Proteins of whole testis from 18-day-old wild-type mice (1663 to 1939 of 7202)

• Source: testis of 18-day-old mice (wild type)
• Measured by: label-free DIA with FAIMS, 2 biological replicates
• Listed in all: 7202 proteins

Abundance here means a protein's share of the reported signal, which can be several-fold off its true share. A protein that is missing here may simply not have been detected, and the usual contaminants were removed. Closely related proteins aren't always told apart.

Srp68 [Q8BMA6]: 93 ppm; Ctbp1 [O88712]: 92 ppm; Hdhd2 [Q3UGR5]: 92 ppm; Tm9sf4 [Q8BH24]: 92 ppm; Gemin5 [Q8BX17]: 92 ppm; Dnmt1 [P13864]: 92 ppm; Fech [P22315]: 92 ppm; Cul1 [Q9WTX6]: 92 ppm; Nudt19 [P11930]: 92 ppm; Pigs [Q6PD26]: 92 ppm; Eloc [P83940]: 92 ppm; Eef1e1 [Q9D1M4]: 92 ppm; Pdap1 [Q3UHX2]: 91 ppm; Atxn2l [Q7TQH0]: 91 ppm; Mettl16 [Q9CQG2]: 91 ppm; Preb [Q9WUQ2]: 91 ppm; Cdk7 [Q03147]: 91 ppm; Bgn [P28653]: 91 ppm; Acat3 [Q80X81]: 91 ppm; Slc27a1 [Q60714]: 91 ppm; Gtf2b [P62915]: 91 ppm; Basp1 [Q91XV3]: 91 ppm; Nudt16l1 [Q8VHN8]: 91 ppm.
Psmd14 [O35593]: 90 ppm; Gna14 [P30677]: 90 ppm; Slc16a1 [P53986]: 90 ppm; Sdf2l1 [Q9ESP1]: 90 ppm; Tsg101 [Q61187]: 90 ppm; Snx5 [Q9D8U8]: 90 ppm; Adprh [P54923]: 90 ppm; Smarcc1 [P97496]: 90 ppm; Dut [Q9CQ43]: 90 ppm; Scfd1 [Q8BRF7]: 90 ppm; Fads6 [Q80UG1]: 90 ppm; Clptm1l [Q8BXA5]: 90 ppm; Nup107 [Q8BH74]: 89 ppm; Pdk1 [Q8BFP9]: 89 ppm; Pitpnb [P53811]: 89 ppm; Txnrd3 [Q99MD6]: 89 ppm; Rae1 [Q8C570]: 89 ppm; Mri1 [Q9CQT1]: 89 ppm; Atp2b1 [G5E829]: 89 ppm; Aqr [Q8CFQ3]: 89 ppm; Cfdp1 [O88271]: 89 ppm; Srrm2 [Q8BTI8]: 89 ppm; Src [P05480]: 89 ppm.
Dock7 [Q8R1A4]: 89 ppm; Lamb2 [Q61292]: 89 ppm; Prpsap1 [Q9D0M1]: 89 ppm; Gfpt1 [P47856]: 89 ppm; Cpne8 [Q9DC53]: 89 ppm; Ptges2 [Q8BWM0]: 89 ppm; Gas7 [Q60780]: 89 ppm; Nup133 [Q8R0G9]: 89 ppm; Tmco1 [Q921L3]: 88 ppm; Fn1 [P11276]: 88 ppm; Dhrs1 [Q99L04]: 88 ppm; Rrp12 [Q6P5B0]: 88 ppm; Pbk [Q9JJ78]: 88 ppm; Cops3 [O88543]: 88 ppm; Zc3h15 [Q3TIV5]: 88 ppm; Vps29 [Q9QZ88]: 88 ppm; Fundc2 [Q9D6K8]: 88 ppm; Coro1c [Q9WUM4]: 87 ppm; Sdf4 [Q61112]: 87 ppm; Aass [Q99K67]: 87 ppm; Spr [Q64105]: 87 ppm; Elmo1 [Q8BPU7]: 87 ppm; Nudt9 [Q8BVU5]: 87 ppm.
Tollip [Q9QZ06]: 87 ppm; Mthfd2 [P18155]: 87 ppm; Hnrnph2 [P70333]: 87 ppm; Agfg2 [Q80WC7]: 87 ppm; FAM120A [Q6A0A9]: 87 ppm; Frg1 [P97376]: 87 ppm; Ipo9 [Q91YE6]: 87 ppm; Vsig1 [Q9D2J4]: 87 ppm; Sms [P97355]: 87 ppm; Tdrp [Q8C5P7]: 87 ppm; Tiprl [Q8BH58]: 87 ppm; Ndufa6 [Q9CQZ5]: 86 ppm; Rab9a [Q9R0M6]: 86 ppm; Cluh [Q5SW19]: 86 ppm; Prkar2b [P31324]: 86 ppm; Acss2 [Q9QXG4]: 86 ppm; Tmed4 [Q8R1V4]: 86 ppm; Mtx1 [P47802]: 86 ppm; Naa50 [Q6PGB6]: 86 ppm; F11r [O88792]: 86 ppm; Ubqln1 [Q8R317]: 86 ppm; Pls3 [Q99K51]: 86 ppm; Arl1 [P61211]: 86 ppm.
Heatr3 [Q8BQM4]: 86 ppm; Itgav [P43406]: 86 ppm; Naa35 [Q6PHQ8]: 86 ppm; Rsl1d1 [Q8BVY0]: 85 ppm; Armc10 [Q9D0L7]: 85 ppm; Ppp6c [Q9CQR6]: 85 ppm; Ahsg [P29699]: 85 ppm; Stk31 [Q99MW1]: 85 ppm; Prpf4 [Q9DAW6]: 85 ppm; Wdr26 [Q8C6G8]: 85 ppm; Mme [Q61391]: 85 ppm; Uchl5 [Q9WUP7]: 85 ppm; Bclaf1 [Q8K019]: 85 ppm; Ctsf [Q9R013]: 84 ppm; Hsdl1 [Q8BTX9]: 84 ppm; Iws1 [Q8C1D8]: 84 ppm; Ptcd3 [Q14C51]: 84 ppm; Pcnp [Q6P8I4]: 84 ppm; Sap18 [O55128]: 84 ppm; Clic4 [Q9QYB1]: 84 ppm; Ndufs6 [P52503]: 84 ppm; Pus7 [Q91VU7]: 84 ppm; Nagk [Q9QZ08]: 84 ppm.
Caprin1 [Q60865]: 84 ppm; Papola [Q61183]: 84 ppm; Dad1 [P61804]: 84 ppm; Rsu1 [Q01730]: 84 ppm; Dhx16 [G3X8X0]: 84 ppm; Ccdc6 [D3YZP9]: 84 ppm; Agk [Q9ESW4]: 84 ppm; Dnajb1 [Q9QYJ3]: 84 ppm; Rheb [Q921J2]: 84 ppm; Amhr2 [Q8K592]: 84 ppm; Ptpn11 [P35235]: 84 ppm; G6pc3 [Q6NSQ9]: 84 ppm; Exoc2 [Q9D4H1]: 84 ppm; Appl2 [Q8K3G9]: 84 ppm; Eps15l1 [Q60902]: 83 ppm; Ddx19a [Q61655]: 83 ppm; Heatr1 [G3X9B1]: 83 ppm; Ampd2 [Q9DBT5]: 83 ppm; Smarca5 [Q91ZW3]: 83 ppm; Nup98 [Q6PFD9]: 83 ppm; Slc2a3 [P32037]: 83 ppm; Ralgapb [Q8BQZ4]: 83 ppm; Cstf3 [Q99LI7]: 83 ppm.
Akr1cl [Q3UXL1]: 83 ppm; Trappc3 [O55013]: 83 ppm; Dkc1 [Q9ESX5]: 83 ppm; Flnc [Q8VHX6]: 83 ppm; Wdr43 [Q6ZQL4]: 83 ppm; Smc3 [Q9CW03]: 83 ppm; Sugt1 [Q9CX34]: 83 ppm; Hyi [Q8R1F5]: 83 ppm; Map2k4 [P47809]: 82 ppm; Ttc38 [A3KMP2]: 82 ppm; Lhpp [Q9D7I5]: 82 ppm; Akt2 [Q60823]: 82 ppm; Polr2l [P62876]: 82 ppm; Zyx [Q62523]: 82 ppm; Rpa1 [Q8VEE4]: 82 ppm; Dbnl [Q62418]: 82 ppm; Cpsf2 [O35218]: 82 ppm; Ahctf1 [Q8CJF7]: 82 ppm; Drg2 [Q9QXB9]: 82 ppm; Abi1 [Q8CBW3]: 82 ppm; Rrp9 [Q91WM3]: 82 ppm; Gpaa1 [Q9WTK3]: 82 ppm; Acbd3 [Q8BMP6]: 81 ppm.
Ndufb10 [Q9DCS9]: 81 ppm; Nup54 [Q8BTS4]: 81 ppm; Atad1 [Q9D5T0]: 81 ppm; Hdgfl3 [Q9JMG7]: 81 ppm; Bag1 [Q60739]: 81 ppm; Acsl1 [P41216]: 81 ppm; Polr2a [P08775]: 81 ppm; Nudt2 [P56380]: 81 ppm; Ehd2 [Q8BH64]: 81 ppm; Sycp1 [Q62209]: 81 ppm; Niban1 [Q3UW53]: 81 ppm; Prss50 [Q8BLH5]: 81 ppm; Gatad2a [Q8CHY6]: 81 ppm; Ace [P09470]: 80 ppm; Dhfr [P00375]: 80 ppm; 2410002F23Rik [Q3TE80]: 80 ppm; Gclc [P97494]: 80 ppm; Wdr18 [Q4VBE8]: 80 ppm; Tuba1c [P68373]: 80 ppm; Swi5 [Q8K3D3]: 80 ppm; Eif2b4 [Q61749]: 80 ppm; Fen1 [P39749]: 80 ppm; Slc25a45 [Q8CFJ7]: 80 ppm.
Smad2 [Q62432]: 80 ppm; Lactb [Q9EP89]: 80 ppm; Nudt4 [Q8R2U6]: 80 ppm; Snx1 [Q9WV80]: 80 ppm; Adpgk [Q8VDL4]: 80 ppm; Ier3ip1 [Q9CR20]: 80 ppm; Glyr1 [Q922P9]: 80 ppm; Aamdc [Q8R0P4]: 80 ppm; Tmem43 [Q9DBS1]: 80 ppm; Cpsf1 [Q9EPU4]: 80 ppm; Pdhx [Q8BKZ9]: 80 ppm; Lamtor1 [Q9CQ22]: 80 ppm; Inha [Q04997]: 79 ppm; Bola2 [Q8BGS2]: 79 ppm; Tsc22d2 [E9Q7M2]: 79 ppm; Arf5 [P84084]: 79 ppm; Pigk [Q9CXY9]: 79 ppm; Ociad1 [Q9CRD0]: 79 ppm; Supt4h1a/Supt4h1b [P63271]: 79 ppm; Wasf2 [Q8BH43]: 79 ppm; Drg1 [P32233]: 79 ppm; Clint1 [Q99KN9]: 79 ppm; Aamp [Q3TJ22]: 79 ppm.
Nt5c3b [Q3UFY7]: 79 ppm; Rab3gap2 [Q8BMG7]: 79 ppm; Mrpl4 [Q9DCU6]: 79 ppm; Lzic [Q8K3C3]: 79 ppm; Pnp [P23492]: 78 ppm; Emc8 [O70378]: 78 ppm; Trappc4 [Q9ES56]: 78 ppm; Slc25a10 [Q9QZD8]: 78 ppm; Mydgf [Q9CPT4]: 78 ppm; Abhd6 [Q8R2Y0]: 78 ppm; Crlf3 [Q9Z2L7]: 78 ppm; Letm1 [Q9Z2I0]: 78 ppm; Dpy30 [Q99LT0]: 78 ppm; Cmtr1 [Q9DBC3]: 78 ppm; P4ha1 [Q60715]: 78 ppm; Poldip2 [Q91VA6]: 78 ppm; Arpc1a [Q9R0Q6]: 78 ppm; Nit2 [Q9JHW2]: 78 ppm; Ebp [P70245]: 78 ppm; Ipo11 [Q8K2V6]: 78 ppm; Gc [P21614]: 77 ppm; Agpat3 [Q9D517]: 77 ppm; Bop1 [P97452]: 77 ppm.
Dnajc2 [P54103]: 77 ppm; Sphk2 [Q9JIA7]: 77 ppm; Ranbp3 [Q9CT10]: 77 ppm; Vps11 [Q91W86]: 77 ppm; Msto1 [Q2YDW2]: 77 ppm; Reep1 [Q8BGH4]: 77 ppm; Cab39l [Q9DB16]: 77 ppm; Snx4 [Q91YJ2]: 77 ppm; Sar1a [P36536]: 77 ppm; Erap1 [Q9EQH2]: 77 ppm; Nup153 [E9Q3G8]: 76 ppm; Rad50 [P70388]: 76 ppm; Scrn1 [Q9CZC8]: 76 ppm; Pigu [Q8K358]: 76 ppm; Chuk [Q60680]: 76 ppm; Myg1 [Q9JK81]: 76 ppm; Idi1 [P58044]: 76 ppm; Ncapd2 [Q8K2Z4]: 76 ppm; Rnf7 [Q9WTZ1]: 76 ppm; Acp6 [Q8BP40]: 76 ppm; Fhl1 [P97447]: 75 ppm; Tmem114 [Q9D563]: 75 ppm; Mmut [P16332]: 75 ppm.
Itih4 [A6X935]: 75 ppm; Ppp4r3a [Q6P2K6]: 75 ppm; Lbr [Q3U9G9]: 75 ppm; Dnph1 [Q80VJ3]: 75 ppm; Vars2 [Q3U2A8]: 75 ppm; Septin11 [Q8C1B7]: 75 ppm; Pcmt1 [P23506]: 75 ppm; Gtf2e1 [Q9D0D5]: 75 ppm; Cul2 [Q9D4H8]: 75 ppm; Csrp1 [P97315]: 75 ppm; Anapc2 [Q8BZQ7]: 75 ppm; Lcmt1 [A2RTH5]: 75 ppm; Myo1b [P46735]: 75 ppm; Rab31 [Q921E2]: 75 ppm; Riox2 [Q8CD15]: 75 ppm; Map2k2 [Q63932]: 75 ppm; Gnai3 [Q9DC51]: 74 ppm; Gnl1 [P36916]: 74 ppm; Atp6v1f [Q9D1K2]: 74 ppm; Kif13b [A0A286YCV9]: 74 ppm; Ndufa5 [Q9CPP6]: 74 ppm; Pgam5 [Q8BX10]: 74 ppm; Nrbp1 [Q99J45]: 74 ppm.
Eml4 [Q3UMY5]: 74 ppm.